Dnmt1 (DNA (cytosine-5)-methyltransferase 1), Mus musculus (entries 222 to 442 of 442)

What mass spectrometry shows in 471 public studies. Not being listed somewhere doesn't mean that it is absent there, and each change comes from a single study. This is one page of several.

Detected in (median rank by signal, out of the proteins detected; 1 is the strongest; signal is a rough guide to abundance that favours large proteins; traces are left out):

* hippocampal neurons | rank 3700 of 7300 (2 studies, 3300 to 4100)
* gonadal adipose tissue | rank 3500 of 6400 (1 study)
* midbrain | rank 3200 of 5100 (1 study)
* glomerulus | rank 3600 of 6300 (3 studies, 2100 to 4300)
* brain endothelial cells | rank 3600 of 6400 (2 studies, 3300 to 3900)
* primary neurons | rank 4300 of 9200 (1 study)
* heart left ventricle | rank 3200 of 5000 (1 study)
* lung fibroblasts | rank 3900 of 7100 (1 study)
* gonadal white adipocytes | rank 4100 of 7600 (1 study)
* diaphragm | rank 3700 of 6100 (1 study)
* podocytes | rank 4000 of 7400 (1 study)
* splenic red pulp macrophages | rank 3800 of 6400 (1 study)
* cerebellum | rank 3700 of 6000 (7 studies, 1600 to 4700)
* pancreas | rank 4400 of 7900 (1 study)
* right atrium | rank 3800 of 5500 (1 study)
* hypothalamus | rank 4100 of 6300 (2 studies, 4000 to 4200)
* brown adipose tissue | rank 4200 of 6600 (2 studies, 3400 to 5100)
* peritoneal macrophages | rank 4500 of 6800 (1 study)
* cultured microglia | rank 4600 of 7000 (1 study)
* thoracic aorta | rank 5000 of 7900 (1 study)
* visceral adipose tissue | rank 5300 of 8700 (1 study)
* dorsal root ganglion | rank 5400 of 8800 (2 studies)
* subcutaneous adipose tissue | rank 5700 of 8700 (1 study)

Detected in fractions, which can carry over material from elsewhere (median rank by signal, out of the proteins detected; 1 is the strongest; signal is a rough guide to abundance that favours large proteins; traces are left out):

* embryonic fibroblasts, chromatin gradient fraction 3 | rank 5 of 990 (1 study)
* embryonic fibroblasts, chromatin gradient fraction 4 | rank 12 of 1900 (1 study)
* embryonic fibroblasts, chromatin gradient fraction 2 | rank 35 of 1900 (1 study)
* embryonic stem cells, nuclear extract | rank 66 of 3200 (2 studies, 52 to 81)
* epiblast stem cells, chromatin | rank 100 of 4000 (1 study)
* early differentiated embryonic stem cells, chromatin | rank 120 of 4200 (1 study)
* embryonic stem cells, chromatin | rank 110 of 3400 (6 studies, 68 to 300)
* RAW264.7 cells, phagosomes | rank 170 of 2800 (1 study)
* embryonic stem cells, mitotic chromosomes | rank 190 of 3100 (1 study)
* leptotene/zygotene spermatocytes, chromatin | rank 170 of 1700 (1 study)
* pluripotent stem cells, chromatin | rank 320 of 5600 (1 study)
* SCLC cells, extracellular vesicles | rank 250 of 2300 (1 study)
* pancreas, soluble fraction | rank 400 of 4000 (1 study)
* embryonic stem cells, nucleus | rank 460 of 4200 (3 studies, 120 to 670)
* MH-S cells, extracellular vesicles | rank 500 of 4300 (1 study)
* J774 macrophages, light membranes | rank 460 of 3100 (1 study)
* cytotoxic T cells, extracellular vesicles | rank 350 of 1500 (1 study)
* bone marrow, cytoplasm | rank 1100 of 7300 (1 study)
* bone marrow neutrophils, neutrophil extracellular traps | rank 1000 of 4600 (1 study)
* T-cell blasts, exosomes | rank 840 of 3100 (1 study)
* brain, pericentric heterochromatin | rank 820 of 2800 (1 study)
* C2C12 cells, nucleus | rank 1200 of 5800 (1 study)
* stem cells, chromatin | rank 1200 of 4300 (1 study)
* bone marrow, membranes | rank 1800 of 8500 (1 study)
* brain endothelial cells, extracellular vesicles | rank 1400 of 4900 (1 study)
* C2C12 cells, cytoplasm | rank 1900 of 6900 (1 study)

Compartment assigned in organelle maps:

* nucleus, including nuclear pore complex | cortical neurons
* nuclear chromatin | E14TG2a cells
* chromatin | E14TG2a cells

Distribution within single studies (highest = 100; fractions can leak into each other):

* glomerular endothelial cells 100, mesangial cells 52, podocytes 18
* 4-cell embryo 100, late 2-cell embryo 97, 8-cell embryo 96, MII oocytes 90, down to blastocyst 30
* BV-2 cells 100, microglia 61, cultured microglia 14
* bone marrow 100, spleen 54, small intestine 37, large intestine 22, down to subcutaneous white adipose tissue 10
* dorsal spinal cord 100, paw skin 62, dorsal root ganglion 16, sciatic nerve 11
* fractions of neural stem cells: nucleus 100, whole 18, cytosol 8
* fractions of 4T1 cells: small extracellular vesicles 100, blebbisomes 45, large extracellular vesicles 37, 2800 g pellet 19, down to motile vesicles 18

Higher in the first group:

* LPS + IL-4 stimulation vs naive, in primary B cells from mouse lymph nodes, activated in culture: 2.5× (n=3)
* activated vs naive, in primary B cells from mouse lymph nodes: 2.2× (n=3)
* LPS and IL-4 (24 h) vs naive, in CD19+ B cells sorted from lymph nodes of adult C57BL/6 mice: 1.9× (n=3)
* anti-CD40 (40 h) vs naive, in B cells purified from lymph nodes of adult C57BL/6 mice: 1.7× (n=3)
* anti-CD40 + IL-4 (40 h) vs naive, in B cells purified from lymph nodes of adult C57BL/6 mice: 3.7× (n=3)
* anti-IgM (40 h) vs naive, in B cells purified from lymph nodes of adult C57BL/6 mice: 4.3× (n=3)
* anti-IgM + anti-CD40 (40 h) vs naive, in B cells purified from lymph nodes of adult C57BL/6 mice: 4.3× (n=3); this study has 2 more such comparisons
* Candida albicans infection (5 days) vs PBS injection, in flow-sorted bone marrow neutrophils of adult mice: 1.7× (n=3)
* high-fat diet vs normal chow diet, in interscapular brown adipose tissue of mice: 1.4× (n=4)
* T-cadherin siRNA vs control siRNA, in C2C12 mouse myotubes: 1.5× (n=4)
* CD3/CD28 stimulation for 48 h vs not stimulated, Foxk1 knockout, in CD8+ T cells from wild-type mice: 3.1× (n=4)
* wild-type C. rodentium-attached cells (6 dpi) vs uninfected, in EpCAM+ colonic epithelial cells sorted from distal colon of C57BL/6 mice: 1.6× (n=3)
* CRM12 C. rodentium-attached cells (6 dpi) vs uninfected, in EpCAM+ colonic epithelial cells sorted from distal colon of C57BL/6 mice: 1.5× (n=3)
* 120 h vs 0 h, in mouse embryonic stem cell-derived gastruloids: 1.6× (n=3)
* 96 h vs 0 h, in mouse embryonic stem cell-derived gastruloids: 1.6× (n=3)
* Kras G12D induction (doxycycline 24 h) vs uninduced, in RNA-crosslinked protein interface fraction (OOPS) of mouse iKras pancreatic ductal adenocarcinoma cells: 2.4× (n=6)
* Kras G12D induction (doxycycline 24 h) vs uninduced, in mouse iKras pancreatic ductal adenocarcinoma cells: 2.4× (n=2)
* wild-type Citrobacter rodentium infection vs uninfected, in intestinal epithelial cells isolated from the colon of mice: 2.2× (n=2)
* ischemia-reperfusion injury vs sham, both on control diet, in kidney of male mice: 1.9× (n=3)
* ischemia-reperfusion injury vs sham, both on methionine-deprived diet, in kidney of male mice: 1.6× (n=3)
* postnatal day 30 vs postnatal day 1, wild type, in whole lenses of postnatal day 30 C57BL/6J mice vs whole lenses of postnatal day 1 C57BL/6J mice: 1.5× (n=3)
* CDAHFD vs regular chow, in liver of mice: 1.6× (n=6)
* CCl4 vs olive oil control, in liver of male C57BL/6 mice: 1.7× (n=3)
* 24 h activation with anti-CD3/CD28 vs resting, young mice, in naive CD4+ T cells purified from spleens of mice: 3.5× (n=3)
* postnatal day 5 vs day 2, in oocytes isolated from mouse ovaries: 23× (n=6)
* postnatal day 10 vs day 5, in oocytes isolated from mouse ovaries: 3.7× (n=6)
* postnatal day 15 vs day 10, in oocytes isolated from mouse ovaries: 4.8× (n=6)
* cerulein-induced acute pancreatitis vs sham, in pancreas of mice: 2.2× (n=6)
* Ube2h conditional knockout (Vav1-Cre) vs wild type, in sorted blood reticulocytes of mice: 2× (n=3)
* Maea conditional knockout (Vav1-Cre) vs wild type, in sorted blood reticulocytes of mice: 2.2× (n=2)
* round spermatids vs late diplotene spermatocytes, in sorted male germ cells from mouse testis: 2.3× (n=3)
* spared nerve injury vs sham surgery, 14 days after, in sciatic nerve of 4-week-old female mice: 1.7× (n=5)
* spared nerve injury vs sham surgery, 14 days after, in sciatic nerve of 4-week-old male mice: 2.2× (n=6)
* activated (CD11a-positive) vs control (CD11a-negative) CD4+ T cells, in wild-type mice, in flow-sorted splenic CD4+ T cells from Plasmodium chabaudi-infected mice at day 6 of infection: 3.5× (n=3)
* activated (CD11a-positive) vs control (CD11a-negative) CD4+ T cells, in P2rx7 knockout mice, in flow-sorted splenic CD4+ T cells from Plasmodium chabaudi-infected mice at day 6 of infection: 4.7× (n=3)
* Stat3 S727 mutant vs wild type, in in vitro differentiated Th17 T cells from mouse: 1.5× (n=4)

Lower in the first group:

* Eif4a1 knockout vs wild type, in splenic B cells from Cd23-cre mice activated for 24 h on CD40L-expressing feeder cells with IL-4: 1.8× (n=3)
* rapamycin vs no rapamycin, both with anti-IgM + anti-CD40 + IL-4, in primary B cells from mouse lymph nodes, activated in culture: 2.1× (n=3)
* MYCi361 vs untreated, both activated, in primary B cells from mouse lymph nodes: 2.3× (n=3)
* quizartinib (24 h) vs untreated, in mouse Ba/F3 cells expressing FLT3-ITD with the insertion in the juxtamembrane domain: 2× (n=4)
* quizartinib (24 h) vs untreated, in mouse Ba/F3 cells expressing FLT3-ITD with the insertion in the tyrosine kinase domain: 1.5× (n=4)
* midostaurin (100 nM, 24 h) vs untreated, in subcellular fractions of mouse Ba/F3 cells expressing FLT3-ITD in the juxtamembrane domain: 3.5× (n=4)
* blastocyst vs full-grown oocyte, in blastocysts from C57BL/6J female x PWK/PhJ male mice, cultured in vitro from 8-cell embryos vs full-grown oocytes of C57BL/6J female mice: 7.4× (n=2)
* 4 weeks vs 1 week of age, in brain of C57BL/6J mice: 2.3× (n=9)
* C. rodentium-attached vs non-attached cells, wild-type infection at 6 dpi, in EpCAM+ colonic epithelial cells sorted from distal colon of C57BL/6 mice: 1.7× (n=3)
* C. rodentium-attached vs non-attached cells, CRM12 infection at 6 dpi, in EpCAM+ colonic epithelial cells sorted from distal colon of C57BL/6 mice: 1.4× (n=3)
* oxaliplatin (50 uM, 48 h) vs vehicle, in cultured dorsal root ganglion explants of adult wild-type mice: 2× (n=4)
* oxaliplatin (25 uM, 48 h) vs vehicle, in cultured dorsal root ganglion explants of adult wild-type mice: 1.7× (n=4)
* 2i + LIF medium vs serum + LIF medium, in 46C mouse embryonic stem cells: 1.5× (n=2)
* Elp3 knockout vs control, both with 50 nM rapamycin, in mouse EPP2 pancreatic cancer cells with doxycycline-induced Cas9: 1.6× (n=5)
* 50 nM rapamycin (40 h) vs DMSO in Ctu1 knockout cells, in mouse EPP2 pancreatic cancer cells with doxycycline-induced Cas9: 1.8× (n=5)
* 50 nM rapamycin (40 h) vs DMSO in Elp3 knockout cells, in mouse EPP2 pancreatic cancer cells with doxycycline-induced Cas9: 1.8× (n=5)
* day 4 neutrophils vs day 0 progenitors, control cells, in neutrophils differentiated from mouse Hoxb8 cells for 4 days vs mouse Hoxb8 cell-derived progenitors, before differentiation: 2.2× (n=3)
* differentiated enterocyte-like state (Wnt inhibition with IWP-2) vs crypt-like state (Wnt stimulation with CHIR99021), in mini-gut organoids grown from mouse Lgr5+ intestinal stem cells in Matrigel: 3.6× (n=3)
* differentiated (Wnt inhibition, IWP-2) vs crypt-like (Wnt stimulation, CHIR99021), in mini-gut organoids grown in Matrigel from mouse Lgr5+ intestinal stem cells: 3.6× (n=3)
* 4-OHT-induced Cdk8 deletion (Cdk8/19 knockout) vs ethanol vehicle, in small intestinal organoids from VillinCreER T2 Cdk8 flox/flox Cdk19 knockout mice: 1.5× (n=3)
* Foxn1 overexpression vs GFP control, both in normoxia, in cultured mouse keratinocytes co-cultured with dermal fibroblasts: 1.5×
* 4 weeks vs 1 week of age, in kidney of C57BL/6J mice: 3.3× (n=10)
* ethanol vs untreated, in wild-type cells, in mouse kidney medullary (KM) cells: 1.8× (n=3)
* postnatal day 1 vs embryonic day 15.5, wild type, in whole lenses of postnatal day 1 C57BL/6J mice vs whole lenses of embryonic day 15.5 C57BL/6J mice: 1.5× (n=3)
* NPLC0393 vs no NPLC0393, both with CCl4, in liver of male C57BL/6 mice: 1.5× (n=3)
* 4 weeks vs 1 week of age, in liver of C57BL/6J mice: 2.9× (n=10)
* lorlatinib vs DMSO, in mouse lung tumor-derived cells expressing Eml4-Alk variant 3: 2× (n=4)
* Neisseria OMVs (50 µg/mL, 24 h) vs PBS, in mouse macrophages in culture: 2.3× (n=3)
* LPS (100 ng/ml, 24 h) vs untrained, in macrophages differentiated in culture from mouse Hoxb8 progenitors with M-CSF: 1.8× (n=4)
* poly(I:C) (10 µg/ml, 24 h) vs untrained, in macrophages differentiated in culture from mouse Hoxb8 progenitors with M-CSF: 2.1× (n=4)
* IgE and IL-4 vs untreated, in cultured primary mouse mast cells: 1.8× (n=4)
* IL-4 and IL-33 vs untreated, in cultured primary mouse mast cells: 1.6× (n=4)
* IgE, IL-4 and IL-33 vs untreated, in cultured primary mouse mast cells: 2.1× (n=4)
* low arginine vs normal arginine medium, both with DMSO, in mouse MBEC4 brain microvascular endothelial cells: 1.6× (n=3)
* low arginine vs normal arginine medium, both with GCN2iB, in mouse MBEC4 brain microvascular endothelial cells: 1.8× (n=3)
* osmotic stress (sucrose 450 mosm/L, 24 h) vs control medium, both mock transfected, in mouse embryonic fibroblast (MEF) cells: 1.6× (n=5)
* osmotic stress (sucrose 450 mosm/L, 24 h) vs control medium, both Bpgm knockdown, in mouse embryonic fibroblast (MEF) cells: 1.5× (n=5)
* 4F mini-oocytes (day 21) vs in vivo fully grown oocytes, in oocyte-like cells (mini-oocytes) induced in culture from mouse embryonic stem cells vs fully grown oocytes collected from ovaries of mice: 26× (n=3)
* 8F mini-oocytes (day 21) vs in vivo fully grown oocytes, in oocyte-like cells (mini-oocytes) induced in culture from mouse embryonic stem cells vs fully grown oocytes collected from ovaries of mice: 20× (n=3)
* E15.5 vs E14, in neocortex lysate of CD-1 mice: 1.9× (n=3)
* P0 vs E17, in neocortex lysate of CD-1 mice: 2.2× (n=3)
* valinomycin vs vehicle, in mouse NIH-3T3 fibroblasts: 33× (n=3)
* ERK inhibitor (24 h) vs DMSO, in primary myoblasts isolated from mouse gastrocnemius muscle and expanded in culture: 14× (n=3)
* IFN-γ and LPS (24 h) vs untreated, in mouse RAW264.7 macrophage cell line: 2× (n=3, technical repeats)
* IFN-γ activation vs resting, in phagosomes isolated from RAW264.7 mouse macrophages: 2.9× (n=3)
* LPS vs untreated, in ROSA control knockout cells, in RAW264.7-Dox-Cas9 mouse macrophage cells with Cas9 induced by doxycycline: 1.7× (n=3)
* zygotene vs leptotene spermatocytes, in sorted male germ cells from mouse testis: 2.2× (n=3)
* early pachytene vs zygotene spermatocytes, in sorted male germ cells from mouse testis: 1.5× (n=3)
* 4 weeks vs 1 week of age, in spleen of C57BL/6J mice: 2.4× (n=10)
* 8 weeks vs 4 weeks of age, in spleen of C57BL/6J mice: 1.8× (n=10)
* embryonic day 14.5 vs embryonic day 12.5, in laser-capture microdissected tail tendon bundles of C57BL/6 mouse embryos: 6× (n=3)

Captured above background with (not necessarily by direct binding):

* anti-GR pull-down vs IgG pull-down, in wild-type cells, in anti-GR ChIP pull-downs from mouse embryonic fibroblasts: 3.8× (n=3)
* EdU pulse vs DMSO control, harvested immediately, in streptavidin pull-downs of EdU-labelled DNA-bound proteins from murine polyomavirus-infected C57 mouse embryonic fibroblasts: 170× (n=5)
* EdU pulse-chase (2 h) vs DMSO control with 2 h chase, in streptavidin pull-downs of EdU-labelled DNA-bound proteins from murine polyomavirus-infected C57 mouse embryonic fibroblasts: 65× (n=5)
* Klf2 pull-down vs control pull-down, in nuclear extracts of mouse embryonic stem cells incubated with beads: 4.3× (n=2, technical repeats)
* CBX1 reader-BASU pull-down vs nuclear BASU alone, in streptavidin pull-downs of nuclear lysates from mouse embryonic stem cells expressing BASU-tagged constructs: 2.7× (n=4)
* CBX7 reader-BASU pull-down vs nuclear BASU alone, in streptavidin pull-downs of nuclear lysates from mouse embryonic stem cells expressing BASU-tagged constructs: 2.2× (n=4)
* MBD1 MBD reader-BASU pull-down vs nuclear BASU alone, in streptavidin pull-downs of nuclear lysates from mouse embryonic stem cells expressing BASU-tagged constructs: 2.2× (n=4)
* flow-sorted mitotic chromosomes vs mitotic lysate pellet, in mitotic lysate pellet of metaphase-arrested mouse E14Tg2a embryonic stem cells: 6× (n=3)
* FLAG-Eif4a2 PTC pull-down vs empty FLAG vector, in anti-FLAG pull-downs from Eif4a2-knockout mouse embryonic stem cells: 3.4× (n=3)
* Flag-SUZ12-L pull-down vs untagged Suz12 knockout, in anti-FLAG pull-downs from nuclear extracts of mouse embryonic stem cells: quantified only in SUZ12-L rescue (n=3)
* Flag-SUZ12-S pull-down vs untagged Suz12 knockout, in anti-FLAG pull-downs from nuclear extracts of mouse embryonic stem cells: quantified only in SUZ12-S rescue (n=3)
* BMAL1 pull-down vs IgG control, ZT7, in chromatin immunoprecipitates from formaldehyde-crosslinked lung of C57BL/6N mice: 9.1× (n=3)
* MCM2-TurboID pull-down vs control, in streptavidin pull-downs of biotinylated proteins from S-phase synchronized mouse NIH3T3 cells: 9.3× (n=2)
* POLE3-TurboID pull-down vs control, in streptavidin pull-downs of biotinylated proteins from S-phase synchronized mouse NIH3T3 cells: 22× (n=2)
* POLE4-TurboID pull-down vs control, in streptavidin pull-downs of biotinylated proteins from S-phase synchronized mouse NIH3T3 cells: 7.7× (n=2)
* p3xFlag-HMGB1 pull-down vs non-tagged HMGB1 control, both LPS-treated, in anti-FLAG pull-downs from culture supernatant of mouse SIM-A9 microglial cells with doxycycline-induced HMGB1 expression: 2.1× (n=3)

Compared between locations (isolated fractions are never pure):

* MoVes vs small EVs, in extracellular vesicles from mouse 4T1 breast cancer cells: 4.9× lower (n=3)
* MoVes vs large EVs, in extracellular vesicles from mouse 4T1 breast cancer cells: 2.3× lower (n=3)
* brain capillary fraction vs whole brain lysate, in Mus musculus: 1.8× higher (n=4)
* cerebellum vs frontal cortex, in Mus musculus: 2.3× higher (n=8)
* dorsal spinal cord vs dorsal root ganglia, in Mus musculus: 6.2× higher (n=6)
* nuclear extract vs cytosolic fraction, in fractions of E14 mouse embryonic stem cells: 28× higher (n=2)
* RFP-positive vs reporter-negative cells, in FACS-sorted cells from mouse embryonic stem cell-derived gastruloids: 1.5× lower (n=3)
* villi vs crypts, both pair-fed, in Mus musculus: 3.1× lower (n=7)
* kidney vs liver, ZT7, in Mus musculus nuclear extract: 1.6× lower (n=3)
* pericentric heterochromatin vs whole nuclei, liver, in Mus musculus liver: 20× higher (n=3)
* lung vs liver, ZT10, in Mus musculus nuclear extract: 2× higher (n=3)
* mesangial cells vs endothelial cells, in Mus musculus: 1.9× lower (n=5)
* nucleus vs whole cell input, in mouse neural stem cells: 5.7× higher (n=4)
* nucleus vs cytosol, in mouse neural stem cells: 12× higher (n=4)
* pDC vs cDC1, in Mus musculus: 1.9× lower (n=4)
* pDC vs cDC2, in Mus musculus: 1.7× lower (n=4)
* podocytes vs endothelial cells, in Mus musculus: 5.6× lower (n=5)
* outer nuclear layer vs photoreceptor segments, in control mice, in Mus musculus: 5.6× higher (n=6)
* TIS vs parental cell lysate, in Mus musculus T-cell blasts: 24× lower (n=3)
* exosomes vs parental cell lysate, in Mus musculus T-cell blasts: 4× lower (n=3)
* TIS vs parental cell lysate, in Mus musculus T-cell blasts: 4.7× lower (n=3)
* exosomes vs parental cell lysate, in Mus musculus T-cell blasts: 3.7× lower (n=3)

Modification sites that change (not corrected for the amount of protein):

* S125 phosphorylation (P13864): day 3 vs day 1 after plating, Erk1 R84H, in mouse NIH3T3 cell clones stably expressing human Erk1: 5.9× lower (n=3)
* S138 phosphorylation (P13864): ruxolitinib and EPO vs EPO alone, wild-type JAK2, in mouse Ba/F3 pro-B cells expressing JAK2: 2.6× lower (n=4)
* S138 phosphorylation (P13864): quizartinib (24 h) vs untreated, in mouse Ba/F3 cells expressing FLT3-ITD with the insertion in the juxtamembrane domain: 3.8× lower (n=4)
* S138 phosphorylation (P13864): HBSS starvation (1 h) vs fed DMEM, in ULK1-re-expressing cells, in ULK1/ULK2 double knockout mouse embryonic fibroblasts: 2.4× lower (n=5)
* S140 phosphorylation (P13864): HBSS starvation (1 h) vs fed DMEM, in ULK1-re-expressing cells, in ULK1/ULK2 double knockout mouse embryonic fibroblasts: 2.3× lower (n=5)
* S140 phosphorylation (P13864): 72 h of epiblast-like cell induction vs untreated, in mouse embryonic stem cells (E14TG2a) differentiated towards epiblast-like cells: 4.4× lower (n=4)
* S140 phosphorylation (P13864): 4OHT induction of cRAF-ErT2 (2 h) vs non-induced, both with DMSO, in Erk1-knockout, Erk2-null mouse embryonic stem cells expressing analogue-sensitive Erk2 Q103A and inducible cRAF-ErT2: 2.5× higher (n=3)
* S140 phosphorylation (P13864): 1-NM-PP1 vs DMSO pretreatment, both with 4OHT induction, in Erk1-knockout, Erk2-null mouse embryonic stem cells expressing analogue-sensitive Erk2 Q103A and inducible cRAF-ErT2: 2.1× lower (n=3)
* S140 phosphorylation (P13864): p38a deletion (4-hydroxytamoxifen) vs ethanol vehicle, in mouse mammary tumour cells with a conditional p38a (Mapk14) allele, SILAC-labelled cultures, phosphopeptide-enriched: 1.8× lower (n=7)
* S142 phosphorylation (P13864): ruxolitinib and EPO vs EPO alone, wild-type JAK2, in mouse Ba/F3 pro-B cells expressing JAK2: 3.1× lower (n=4)
* S142 phosphorylation (P13864): HBSS starvation (1 h) vs fed DMEM, in ULK1-re-expressing cells, in ULK1/ULK2 double knockout mouse embryonic fibroblasts: 2.4× lower (n=5)
* S142 phosphorylation (UID92962): 1 Gy X-rays vs unirradiated, 4 h after irradiation, in mouse IB10 embryonic stem cells: 1.7× higher (n=6)
* S142 phosphorylation (P13864): p38a deletion (4-hydroxytamoxifen) vs ethanol vehicle, in mouse mammary tumour cells with a conditional p38a (Mapk14) allele, SILAC-labelled cultures, phosphopeptide-enriched: 1.8× lower (n=7)
* S1421 phosphorylation (P13864): HBSS starvation (1 h) vs fed DMEM, in ULK1-re-expressing cells, in ULK1/ULK2 double knockout mouse embryonic fibroblasts: 1.6× higher (n=5)
* S15 phosphorylation (P13864): HBSS starvation (1 h) vs fed DMEM, in ULK1-re-expressing cells, in ULK1/ULK2 double knockout mouse embryonic fibroblasts: 1.9× lower (n=5)
* S15 phosphorylation (P13864): etoposide (0.5 µM, 4 h) vs untreated, in mouse embryonic stem cells grown in SILAC medium: 4.9× lower (n=2)
* S15 phosphorylation (P13864): day 3 vs day 1 after plating, Erk1 R84H, in mouse NIH3T3 cell clones stably expressing human Erk1: 5.2× lower (n=3)
* S150 phosphorylation (P13864): etoposide (0.5 µM, 4 h) vs untreated, in mouse embryonic stem cells grown in SILAC medium: 1.6× lower (n=2)
* S150 phosphorylation (P13864): day 3 vs day 1 after plating, wild-type Erk1, in mouse NIH3T3 cell clones stably expressing human Erk1: 4× lower (n=3)
* S150 phosphorylation (P13864): day 3 vs day 1 after plating, Erk1 R84H, in mouse NIH3T3 cell clones stably expressing human Erk1: 2.1× lower (n=3)
* S187 phosphorylation (P13864): EPO vs untreated, wild-type JAK2, in mouse Ba/F3 pro-B cells expressing JAK2: 1.8× lower (n=4)
* S19 phosphorylation (P13864): ruxolitinib and EPO vs EPO alone, wild-type JAK2, in mouse Ba/F3 pro-B cells expressing JAK2: 1.8× lower (n=4)
* S19 phosphorylation (P13864): Ybx1 shRNA knockdown vs non-targeting shRNA, in mouse Ba/F3 pro-B cells expressing JAK2 V617F: 1.9× higher (n=4)
* S240 phosphorylation (P13864): EPO vs untreated, wild-type JAK2, in mouse Ba/F3 pro-B cells expressing JAK2: quantified only in WT EPO (n=4)
* S254 phosphorylation (P13864): EPO vs untreated, wild-type JAK2, in mouse Ba/F3 pro-B cells expressing JAK2: 4.5× higher (n=4)
* S254 phosphorylation (P13864): ruxolitinib and EPO vs EPO alone, wild-type JAK2, in mouse Ba/F3 pro-B cells expressing JAK2: 5× lower (n=4)
* S254 phosphorylation (P13864): HBSS starvation (1 h) vs fed DMEM, in ULK1-re-expressing cells, in ULK1/ULK2 double knockout mouse embryonic fibroblasts: 2.1× lower (n=5)
* S280+S281 phosphorylation (P13864): TrkC D240A;D242A knock-in vs wild type, in cortex of 4-6 week-old mice: 1.4× lower (n=4)
* S285 phosphorylation (P13864): Ybx1 shRNA knockdown vs non-targeting shRNA, in mouse Ba/F3 pro-B cells expressing JAK2 V617F: 1.6× lower (n=4)
* S285 phosphorylation (P13864): HBSS starvation (1 h) vs fed DMEM, in ULK1-re-expressing cells, in ULK1/ULK2 double knockout mouse embryonic fibroblasts: 1.7× lower (n=5)
* S717 phosphorylation (P13864): ruxolitinib and EPO vs EPO alone, wild-type JAK2, in mouse Ba/F3 pro-B cells expressing JAK2: 1.8× lower (n=4)
* S717 phosphorylation (P13864): 48 h after partial hepatectomy vs before (0 h), in liver of mice undergoing partial hepatectomy: 57× higher (n=2)
* S717 phosphorylation (P13864): 450 mOsm/l medium vs 350 mOsm/l control, both at 37 °C, in quiescent primary lung fibroblasts from mice, grown to confluence in culture: 1.6× lower (n=2)
* S958 phosphorylation (P13864): Fgfr2 lacking exon 18 overexpression vs GFP, in mouse NMuMG mammary epithelial cells stably expressing the indicated construct: 1.6× lower (n=4)
* T308 phosphorylation (P13864): JAK2 V617F vs wild-type JAK2, both untreated, in mouse Ba/F3 pro-B cells expressing JAK2: 1.8× higher (n=4)
* T308 phosphorylation (P13864): 450 mOsm/l medium vs 350 mOsm/l control, both at 37 °C, in quiescent primary lung fibroblasts from mice, grown to confluence in culture: 1.6× lower (n=2)
* Y983 phosphotyrosine (P13864): Fgfr2 lacking exon 18 vs full-length Fgfr2, in mouse NMuMG mammary epithelial cells stably expressing the indicated construct: 1.7× lower (n=3)